Mlc1, Membrane protein MLC1, Mus musculus [Q8VHK5]

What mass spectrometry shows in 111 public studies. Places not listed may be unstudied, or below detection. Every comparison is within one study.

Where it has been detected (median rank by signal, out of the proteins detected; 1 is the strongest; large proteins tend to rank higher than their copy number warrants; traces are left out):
  cerebral microvessels  no. 420 of 2300 (1 study)
  circle of Willis  no. 1400 of 4000 (1 study)
  thalamus  no. 2200 of 8800 (1 study)
  suprachiasmatic nucleus  no. 930 of 1500 (1 study)
  cerebellum  no. 1500 of 3300 (8 studies, middle half 1100 to 2200)
  hypothalamus  no. 2200 of 6000 (7 studies, 1300 to 3100)
  astrocytes  no. 2400 of 6800 (2 studies, 2200 to 2700)
  cortex  no. 1600 of 2500 (2 studies, 290 to 2800)
  brain  no. 2400 of 6000 (27 studies, middle half 1700 to 3200)
  corpus callosum  no. 2300 of 5100 (2 studies, 1700 to 2800)
  hippocampus  no. 2200 of 5000 (20 studies, middle half 1900 to 2700)
  ventral tegmental area  no. 1800 of 3200 (1 study)
  cerebral cortex  no. 2700 of 5600 (10 studies, middle half 2000 to 3000)
  brain endothelial cells  no. 2700 of 5500 (3 studies, 2400 to 4400)
  prefrontal cortex  no. 2700 of 5600 (4 studies, 1500 to 3300)
  forebrain  no. 3200 of 7600 (1 study)
  olfactory bulb  no. 2300 of 3600 (1 study)
  striatum  no. 3000 of 5700 (5 studies, 1500 to 3400)
  cortical cultures  no. 2700 of 4200 (1 study)
  hippocampal neurons  no. 3800 of 7300 (2 studies, 2300 to 5400)
  spinal cord stem cell cultures  no. 3300 of 4900 (1 study)
  hippocampal graft (Homo sapiens with Mus musculus)  no. 4500 of 7600 (1 study)
  microglia  no. 5100 of 7800 (2 studies, 3600 to 6700)

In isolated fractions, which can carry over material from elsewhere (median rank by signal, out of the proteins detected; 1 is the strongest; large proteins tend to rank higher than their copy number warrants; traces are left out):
  cerebellum, synaptic membranes  no. 290 of 3000 (1 study)
  brain microvessels, microvascular fragments  no. 880 of 9100 (1 study)
  brain, extracellular vesicles  no. 620 of 3700 (1 study)
  hippocampus, synaptic membranes  no. 590 of 2900 (1 study)
  striatum, synaptosomes  no. 1100 of 7800 (1 study)
  prefrontal cortex, synaptic membranes  no. 750 of 3100 (1 study)
  striatum, synaptic membranes  no. 760 of 3000 (1 study)
  spinal cord, insoluble fraction  no. 950 of 3800 (1 study)
  brain and spinal cord, myelin  no. 1100 of 4400 (1 study)
  cerebral cortex, synaptosomes  no. 1300 of 4800 (1 study)
  hippocampus, synaptosomes  no. 1600 of 6400 (2 studies, 1200 to 1900)
  cerebral cortex, synaptoneurosomes  no. 2400 of 8600 (1 study)

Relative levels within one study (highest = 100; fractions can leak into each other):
  brain 100, kidney 5, liver 4
  brain 100, kidney 9, liver 8
  dorsal spinal cord 100, dorsal root ganglion 5

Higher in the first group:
  brain of C57BL/6J mice | 4 weeks vs 1 week of age | 3.8× (n=9)
  crude synaptic vesicle fraction from brains of mice | 3 months vs 1 month old, wild type | 1.7× (n=3)

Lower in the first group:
  CD11b-positive microglia isolated from cerebrum of mice | APP NL-G-F knock-in vs wild type, 12 months old | 14× (n=3)

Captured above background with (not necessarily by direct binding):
  streptavidin pull-downs of biotinylated proteins from isolated cortical blood vessels of adult mice with astrocyte-specific AAV expression | astrocyte TurboID endfoot pull-down vs tdTomato control pull-down, both PBS-injected | quantified only in TurboID PBS (n=3)
  streptavidin pull-downs of biotinylated proteins from isolated cortical blood vessels of adult mice with astrocyte-specific AAV expression | astrocyte TurboID endfoot pull-down vs tdTomato control pull-down, both LPS-injected | quantified only in TurboID LPS (n=3)

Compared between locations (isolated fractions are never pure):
  Mus musculus | isolated brain endothelial cells vs full brain tissue | 2.4× lower (n=4)
  Mus musculus synaptic membranes | cerebellum vs hippocampus, males | 1.8× higher (n=4)
  Mus musculus | dorsal spinal cord vs dorsal root ganglia | 19× higher (n=6)
  Mus musculus | kidney vs brain | 20× lower (n=2)
  Mus musculus | kidney vs brain | 11× lower (n=2)
  Mus musculus | liver vs brain | 24× lower (n=2)
  Mus musculus | liver vs brain | 12× lower (n=2)

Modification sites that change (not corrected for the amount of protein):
  S183 phosphorylation (Q8VHK5): hippocampus of adult male C57BL/6N mice | pilocarpine-induced status epilepticus vs mock treatment, both 4 h after, diazepam given to both | 2.8× higher (n=4)
  S183 phosphorylation (Q8VHK5): hippocampus of adult male C57BL/6N mice | pilocarpine-induced status epilepticus vs mock treatment, both 24 h after, diazepam given to both | 1.8× higher (n=4)
  S185 phosphorylation (Q8VHK5): hippocampus of adult male C57BL/6N mice | pilocarpine-induced status epilepticus vs mock treatment, both 4 h after, diazepam given to both | 2.6× higher (n=4)
  S185 phosphorylation (Q8VHK5): hippocampus of adult male C57BL/6N mice | pilocarpine-induced status epilepticus vs mock treatment, both 24 h after, diazepam given to both | 1.8× higher (n=4)